Title: Rhoptry protein ROP18 (TGGT1_205250), Toxoplasma gondii

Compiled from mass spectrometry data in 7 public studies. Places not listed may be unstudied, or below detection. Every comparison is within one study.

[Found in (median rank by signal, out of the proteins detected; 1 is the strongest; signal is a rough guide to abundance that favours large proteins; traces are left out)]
- tachyzoites; #61 of 4400 (3 studies, 56 to 94)
- cultured cells; #130 of 2600 (1 study)

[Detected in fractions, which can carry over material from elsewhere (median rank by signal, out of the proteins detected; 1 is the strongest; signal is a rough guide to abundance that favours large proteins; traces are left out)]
- tachyzoites, cytoskeleton; #57 of 980 (1 study)
- tachyzoites, exosomes; #93 of 320 (1 study)

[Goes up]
- cultured human cells; Toxoplasma gondii infection vs uninfected: quantified only in infected (n=6)